Liver phosphorylation sites after long-acting glucagon analogue versus vehicle in high-fat-fed wild-type mice

Wild-type mice made obese on a high-fat diet received a long-acting glucagon analogue or vehicle. Liver phosphopeptides were enriched with titanium IMAC and quantified by label-free mass spectrometry. Activation of the hepatic glucagon receptor raises cAMP and PKA activity.

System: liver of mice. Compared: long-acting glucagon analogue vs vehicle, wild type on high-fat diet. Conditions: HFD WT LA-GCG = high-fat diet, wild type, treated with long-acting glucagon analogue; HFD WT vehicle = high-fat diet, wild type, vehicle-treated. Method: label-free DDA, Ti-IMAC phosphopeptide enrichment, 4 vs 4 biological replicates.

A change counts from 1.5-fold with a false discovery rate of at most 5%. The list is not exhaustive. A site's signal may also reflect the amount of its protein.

Of 5163 phosphorylation sites tested, 77 were higher and 54 lower in “HFD WT LA-GCG” than in “HFD WT vehicle”.

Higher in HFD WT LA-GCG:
gene	site	protein id	fold change	consistent replicates
Lrrfip1	S614	Q3UZ39	12x	4/4
Hsp90ab1	S452	P11499	10x	4/4
Slc7a2	S463	P18581	8.3x	3/3
Afdn	S188	Q9QZQ1	8.1x	3/3
S100a13	S32	P97352	7.2x	3/3
Ass1	T174	P16460	7.1x	4/4
Kars1	S393	Q99MN1	6.5x	4/4
Crk	S125	Q64010	6x	4/4
Cbr1	S30	P48758	5.8x	4/4
Tnpo3	T578	Q6P2B1	5.7x	4/4
Sqstm1	S368	Q64337	5.7x	4/4
Sec14l1	S578	A8Y5H7	5.5x	4/4
Rpn1	S519	Q91YQ5	5.4x	4/4
Ilvbl	S369	Q8BU33	5.4x	4/4
Pgm1	S408	Q9D0F9	5.1x	4/4
Dync1h1	S1228	Q9JHU4	5.1x	4/4
Slc7a2	S645	P18581	5x	4/4
Hal	S648	P35492	5x	4/4
Prep	S667	Q9QUR6	5x	4/4
Hmgcs2	S456	P54869	4.9x	4/4
Ndrg2	S344	Q9QYG0	4.9x	4/4
Bloc1s5	S23	Q8R015	4.9x	4/4
Mdh1	S241	P14152	4.8x	4/4
Emc4	S36	Q9CZX9	4.8x	3/3
Iqgap2	S554	Q3UQ44	4.8x	4/4
Tut7	S1258	Q5BLK4	4.7x	4/4
Rpl30	S10	P62889	4.6x	4/4
Slc1a2	S530	P43006	4.6x	4/4
Eif4b	S425	Q8BGD9	4.4x	4/4
Jmy	S58	Q9QXM1	4.4x	3/3
Ociad1	S123	Q9CRD0	4.3x	4/4
Slc38a3	S51	Q9DCP2	4.2x	4/4
Amacr	S39	O09174	4x	4/4
Sepsecs	S14	Q6P6M7	3.7x	3/3
Dhrs4	S221	Q99LB2	3.6x	3/3
Txlng	S79	Q8BHN1	3.6x	4/4
Mff	S131	Q6PCP5	3.6x	4/4
Eif4b	T420	Q8BGD9	3.6x	3/3
Uqcrc1	S212	Q9CZ13	3.6x	4/4
Rmdn2	S51	Q8BSE0	3.5x	4/4
Abcc6	S490	Q9R1S7	3.5x	4/4
Hsd17b4	S313	P51660	3.4x	3/3
Herc4	S830	Q6PAV2	3.3x	4/4
Rmdn2	S121	Q8BSE0	3.3x	4/4
Itih2	S60	Q61703	3.2x	4/4
Ablim1	S671	Q8K4G5	3.2x	4/4
Fam53b	S168	Q8BGR5	3.2x	4/4
Pnpla8	S240	Q8K1N1	3.2x	4/4
Acot1/Acot3/Acot6/…	S56	O55137	3.2x	4/4
Spata22	S330	Q5SV06	3.2x	4/4
Slc20a1	S269	Q61609	3.2x	4/4
Hspa4	S76	Q61316	3.1x	4/4
Fbl	S130	P35550	3.1x	4/4
Ppfibp1	S753	Q8C8U0	3.1x	4/4
Snx1	S188	Q9WV80	3x	4/4
Huwe1	S649	Q7TMY8	3x	4/4
Ctnnd1	S864	P30999	3x	4/4
Snx13	S603	Q6PHS6	2.9x	4/4
Baz1b	S1338	Q9Z277	2.9x	4/4
Frs2	S365	Q8C180	2.8x	4/4
Reps1	S555	O54916	2.7x	4/4
Snx3	S72	O70492	2.7x	4/4
Iqgap2	S16	Q3UQ44	2.5x	4/4
Trappc1	S132	Q5NCF2	2.5x	4/4
Prrc2a	S761	Q7TSC1	2.5x	4/4
Usp6nl	S584	Q80XC3	2.5x	4/4
Slc20a2	S259	Q80UP8	2.4x	4/4
Hspa9	S662	P38647	2.4x	4/4
Wdr89	S18	Q9D0R9	2.3x	4/4
Letmd1	S192	Q924L1	2.2x	4/4
Hgd	S440	O09173	2.2x	4/4
Tln1	S405	P26039	2.2x	4/4
Ndrg2	S353	Q9QYG0	2.1x	4/4
Scamp3	S78	O35609	2.1x	4/4
Stx12	S142	Q9ER00	2.1x	4/4
Pde7a	S58	P70453	2x	4/4
Cdhr5	S753	Q8VHF2	1.9x	4/4

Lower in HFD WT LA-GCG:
gene	residue	accession	fold change	consistent replicates
Prkag2	S90	Q91WG5	8.6x	3/3
Zc3h13	S207	E9Q784	6.9x	4/4
Acacb	S1332	E9Q4Z2	6.4x	4/4
Slco1b2	S290	Q9JJL3	5.5x	4/4
Bag3	S117	Q9JLV1	5.4x	2/2
Nelfe	S51	P19426	5.3x	3/3
Rbm7	S136	Q9CQT2	5x	4/4
Gjb1	S266	P28230	4.7x	4/4
Bhmt	S330	O35490	4.5x	4/4
Thoc5	T328	Q8BKT7	4.4x	4/4
Pnpla7	S341	A2AJ88	4.2x	3/3
Bhmt	T45	O35490	4x	3/3
Mylk	S355	Q6PDN3	3.8x	4/4
Abcb11	T679	Q9QY30	3.7x	2/2
Rps6kb2	S423	Q9Z1M4	3.7x	4/4
Gcgr	S432	Q61606	3.6x	3/3
Phka2	S1044	Q8BWJ3	3.6x	4/4
Copb2	S860	O55029	3.5x	4/4
Klhdc7a	S361	A2APT9	3.5x	4/4
Nherf1	S275	P70441	3.5x	4/4
Ccdc6	S316	D3YZP9	3.5x	3/3
Dennd5b	S178	A2RSQ0	3.4x	4/4
Glul	S19	P15105	3.3x	4/4
Svil	S220	Q8K4L3	3.1x	3/3
Eppk1	S1537	Q8R0W0	3x	4/4
Ube2o	S836	Q6ZPJ3	3x	4/4
Hpn	S15	O35453	2.9x	3/3
Mrtfb	S66	P59759	2.9x	4/4
Dnm1l	S529	Q8K1M6	2.8x	4/4
Alad	S215	P10518	2.8x	4/4
Gigyf2	S26	Q6Y7W8	2.7x	4/4
Osbpl8	T774	B9EJ86	2.7x	3/3
Tnks1bp1	S1375	P58871	2.7x	4/4
Ppp1r7	S48	Q3UM45	2.6x	4/4
Chchd2	S45	Q9D1L0	2.6x	4/4
Pnpla7	S379	A2AJ88	2.5x	4/4
Krt8	S15	P11679	2.5x	4/4
Ca3	S29	P16015	2.5x	4/4
Nfia	S303	Q02780	2.5x	4/4
Mindy1	S103	Q76LS9	2.5x	4/4
Eps8l2	S204	Q99K30	2.3x	3/3
Lipe	S559	P54310	2.2x	4/4
Sec14l2	T401	Q99J08	2.2x	4/4
Bcas3	S869	Q8CCN5	2.1x	4/4
Tex2	S265	Q6ZPJ0	2.1x	4/4
Gsta1/Gsta2/Gsta3	S142	P13745	2.1x	4/4
Arfgef2	S218	A2A5R2	2.1x	4/4
Cgnl1	S252	Q6AW69	2.1x	4/4
Mprip	S992	P97434	2x	4/4
Ranbp10	S365	Q6VN19	2x	4/4
Retreg3	S26	Q9CQV4	2x	4/4
Arfgef2	S227	A2A5R2	1.9x	4/4
Ripk1	S313	Q60855	1.8x	4/4
Bin1	S304	O08539	1.8x	4/4

A site on the glucagon receptor itself, Gcgr S432, is lower after treatment, as are Acacb S1332 and the AMPK gamma-2 subunit site Prkag2 S90. Raised sites include Slc7a2, Ass1, Hmgcs2 and Eif4b. Site levels are not corrected for protein amount, so some changes may reflect changes in protein abundance.